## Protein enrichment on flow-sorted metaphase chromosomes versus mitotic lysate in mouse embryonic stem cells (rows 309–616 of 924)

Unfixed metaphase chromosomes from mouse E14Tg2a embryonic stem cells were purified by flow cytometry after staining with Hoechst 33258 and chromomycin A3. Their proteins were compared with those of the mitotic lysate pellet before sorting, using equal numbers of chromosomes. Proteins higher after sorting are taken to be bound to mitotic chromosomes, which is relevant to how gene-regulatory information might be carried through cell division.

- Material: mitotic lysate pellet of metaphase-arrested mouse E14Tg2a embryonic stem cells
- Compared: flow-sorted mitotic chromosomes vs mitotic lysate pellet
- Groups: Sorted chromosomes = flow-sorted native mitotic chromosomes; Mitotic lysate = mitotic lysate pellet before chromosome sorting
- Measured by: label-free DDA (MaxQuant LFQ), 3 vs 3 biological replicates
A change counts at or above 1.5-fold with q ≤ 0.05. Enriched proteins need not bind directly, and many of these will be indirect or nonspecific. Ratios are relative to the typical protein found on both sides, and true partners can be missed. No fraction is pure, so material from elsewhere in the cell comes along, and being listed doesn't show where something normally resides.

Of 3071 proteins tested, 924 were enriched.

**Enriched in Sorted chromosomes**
Psrc1: 3.9x; Gtf2e2: 3.9x; Krr1: 3.8x; Lin28a: 3.8x; Fam111a: 3.8x; Ubn2: 3.8x; Nolc1: 3.8x; Mak16: 3.8x; Eif2s3y: 3.8x; Chd1: 3.8x; Cenpq: 3.8x; Sall4: 3.8x; Ythdc1: 3.8x; Ddb1: 3.8x; Slx4: 3.8x; Fcf1: 3.7x; Pogz: 3.7x; Actr8: 3.7x; Wdr75: 3.7x.
Ckap2: 3.7x; Fam76b: 3.7x; Smarcd2: 3.7x; Tcf7l1: 3.7x; Ttf1: 3.7x; Nfe2l1: 3.7x; Jade3: 3.7x; Cenpe: 3.7x; Fbxo11: 3.7x; Wdr12: 3.7x; Zfx: 3.7x; Pes1: 3.6x; Kif20a: 3.6x; Cenpx: 3.6x; Cetn2: 3.6x; Znf280d: 3.6x; Nop58: 3.6x; Rad21: 3.6x; Zwilch: 3.6x.
Sap18: 3.6x; Tead4: 3.6x; Ddx56: 3.6x; Nol9: 3.6x; Atad2: 3.6x; Sall1: 3.5x; Ghdc: 3.5x; Nol8: 3.5x; Ebna1bp2: 3.5x; Trip12: 3.5x; Emsy: 3.5x; Nop10: 3.5x; Polr2h: 3.5x; Mcph1: 3.5x; Tbrg1: 3.5x; Bicral: 3.5x; Rpp38: 3.5x; Mtdh: 3.5x; Pop4: 3.4x.
Zmynd11: 3.4x; Clasp1: 3.4x; Ndc80: 3.4x; L3mbtl2: 3.4x; Arid3a: 3.4x; Yy1: 3.4x; Bend3: 3.4x; Tbc1d10b: 3.4x; Ddx3y: 3.4x; Camsap1: 3.3x; Rrp36: 3.3x; Nhp2: 3.3x; Nostrin: 3.3x; Zcchc9: 3.3x; Rrp12: 3.3x; Fbl: 3.3x; Tp53: 3.3x; Pinx1: 3.3x; Cebpz: 3.3x.
H1-0: 3.3x; Nuf2: 3.3x; Max: 3.3x; Smchd1: 3.3x; Tefm: 3.3x; Baz2a: 3.2x; Brd7: 3.2x; Nop2: 3.2x; Esrrb: 3.2x; Znf532: 3.2x; Smarcc2: 3.2x; Ppp1r10: 3.2x; Ino80d: 3.1x; Ywhag: 3.1x; Rsl1d1: 3.1x; Znf609: 3.1x; Jarid2: 3.1x; Banp: 3.1x; Nop56: 3.1x.
Znf296: 3.1x; Rbm28: 3.1x; Dido1: 3.1x; Kif20b: 3.1x; Rpl7l1: 3.1x; Abl2: 3.1x; Arid3b: 3.1x; Flnc: 3x; Las1l: 3x; Ddx10: 3x; Ckap5: 3x; Rpl37a: 3x; Noc2l: 3x; Pbrm1: 3x; Ddx52: 3x; Clasp2: 3x; Cbx2: 3x; Phf11: 3x; Usf2: 2.9x.
Kifc1: 2.9x; Yeats4: 2.9x; Parn: 2.9x; Mynn: 2.9x; Brix1: 2.9x; Dynll1: 2.9x; Dnmt3l: 2.9x; Rnf169: 2.8x; Cul4b: 2.8x; Cbx5: 2.8x; Rnf2: 2.8x; Tex10: 2.8x; Urb1: 2.8x; Zscan10: 2.8x; Rps15: 2.8x; Nusap1: 2.8x; Rpl23a: 2.8x; Usp36: 2.8x; Prr12: 2.8x.
Phf12: 2.8x; Spen: 2.8x; Senp3: 2.8x; Trrap: 2.8x; Cenpi: 2.8x; Nedd1: 2.7x; Noc3l: 2.7x; Atp5mj: 2.7x; Ruvbl1: 2.7x; Rps23: 2.7x; Rpl11: 2.7x; Phc1: 2.7x; Phf8: 2.7x; Vrk3: 2.7x; Clcn5: 2.7x; Kdm6a/Uty: 2.7x; Tubgcp3: 2.7x; Cope: 2.7x; Map1a: 2.7x.
Zc3h8: 2.7x; Snapc1: 2.7x; Nktr: 2.7x; Arid5b: 2.7x; Q8R3Y5 (Uncharacterized protein C19orf47 homolog): 2.7x; Mcrs1: 2.7x; Kdm5b: 2.7x; Trim26: 2.7x; Ddx54: 2.6x; Eri1: 2.6x; Zkscan3: 2.6x; Srfbp1: 2.6x; Kmt2d: 2.6x; Wdr18: 2.6x; Daxx: 2.6x; Zmym2: 2.6x; Xrcc1: 2.6x; Dkc1: 2.6x; Cdk5rap2: 2.6x.
Myadm: 2.6x; Agrn: 2.6x; Hira: 2.6x; Cdca2: 2.6x; Pcnt: 2.6x; E2f6: 2.6x; Stag1: 2.5x; Ddx51: 2.5x; Rpp40: 2.5x; Airim: 2.5x; Rps24: 2.5x; Znf496: 2.5x; Hyls1: 2.5x; Mtbp: 2.5x; Numa1: 2.5x; Isg20l2: 2.5x; Kat5: 2.5x; Nrf1: 2.5x; Topbp1: 2.5x.
Eed: 2.5x; Rcor1/Rcor3: 2.5x; Alyref: 2.5x; L1td1: 2.5x; Gtf3c1: 2.5x; Ccdc18: 2.5x; Bach1: 2.5x; Rbbp7: 2.5x; Haus8: 2.5x; Zmym3: 2.5x; Polr1e: 2.5x; Rpl31: 2.5x; Spc25: 2.5x; Rrp8: 2.5x; Zw10: 2.4x; Ywhaq: 2.4x; Rexo4: 2.4x; Cbx3: 2.4x; Lyar: 2.4x.
Itgb3bp: 2.4x; Pelp1: 2.4x; Cenpp: 2.4x; Eef1e1: 2.4x; Hic2: 2.4x; Rpp30: 2.4x; Lire1: 2.4x; Rbpj: 2.4x; Kif2c: 2.4x; Tmeff1: 2.4x; Knop1: 2.4x; Ap3d1: 2.4x; Aimp2: 2.4x; Ahdc1: 2.3x; Arid2: 2.3x; Kif2a: 2.3x; Piwil2: 2.3x; Rlim: 2.3x; Rbbp5: 2.3x.
Arl6ip4: 2.3x; Mllt10: 2.3x; Mtss1: 2.3x; Fau: 2.3x; Mybbp1a: 2.3x; Gon4l: 2.3x; Kdm5a: 2.3x; Rpl19: 2.3x; Ints12: 2.3x; Map7d3: 2.3x; Mzt2: 2.3x; Rest: 2.3x; Smn1: 2.3x; Cwc25: 2.3x; Gar1: 2.3x; Klhl7: 2.2x; Espl1: 2.2x; Ruvbl2: 2.2x; Rps25: 2.2x.
Mier1: 2.2x; Rpl29: 2.2x; Champ1: 2.2x; Smc1a: 2.2x; Stt3b: 2.2x; Usf1: 2.2x; Spout1: 2.2x; Chlsn: 2.2x; Slu7: 2.2x; Q8K2W9 (Uncharacterized protein C14orf93 homolog): 2.2x; Tubgcp4: 2.2x; Ssbp1: 2.2x; Rfc1: 2.2x; Tcea3: 2.2x; Haus7: 2.2x; Xrcc6: 2.2x; Arid1b: 2.2x; Phf6: 2.2x; Rpl27: 2.2x.
Rfc5: 2.2x; Trim6: 2.2x; Thoc2: 2.2x; Lama5: 2.1x; Esf1: 2.1x; Tbx3: 2.1x; Snrpf: 2.1x; Rpl28: 2.1x; Zic3/Zic1: 2.1x; Acin1: 2.1x; Gtf3c5: 2.1x; Tubgcp6: 2.1x; Gkap1: 2.1x; Ssr3: 2.1x; Bcas2: 2.1x; Ccnt2: 2.1x; Rps7: 2.1x; Rrp1b: 2.1x; Pttg1: 2.1x.
Znf771: 2.1x; Pnisr: 2.1x; Mark3: 2.1x; Eprs1: 2.1x; Gemin2: 2.1x; Suds3: 2.1x; Mapkap1: 2.1x; Rpl23: 2.1x; Scaf1: 2.1x; Fbxw8: 2.1x; Sin3a: 2.1x; Thoc7: 2.1x; Hspg2: 2.1x; Spc24: 2.1x; Dnajb6: 2.1x; Snapc4: 2.1x; Q80WR5 (UPF0688 protein C1orf174 homolog): 2.1x; Ywhaz: 2.1x; Rab11fip1: 2.1x.
Cntrob: 2.1x; Samd1: 2.1x; Rpl18: 2x; Sltm: 2x.